# Danio rerio sephs1 – Selenide, water dikinase 1 [Q7ZW38]

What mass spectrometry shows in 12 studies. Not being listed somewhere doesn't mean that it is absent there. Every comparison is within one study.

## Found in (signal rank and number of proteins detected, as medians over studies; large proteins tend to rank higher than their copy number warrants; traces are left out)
- retina — #270 of 1300 (1 study)
- brain — #510 of 800 (1 study)
- sperm — #1300 of 4700 (1 study)
- larva — #1500 of 6000 (1 study)
- embryo — #1600 of 5700 (2 studies, 1500 to 1700)
- PAC2 cells — #1700 of 6400 (1 study)
- endothelial cells — #1100 of 2000 (1 study)
- larval trunk — #2300 of 5700 (1 study)
- eye — #1700 of 2700 (1 study)
- liver — #2500 of 5200 (1 study)
- atrium — #2600 of 5300 (1 study)
- ventricle — #2700 of 5000 (1 study)

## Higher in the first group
- bbs1 knockout vs wild type — whole eyes of adult zebrafish — 3.9-fold (n=4)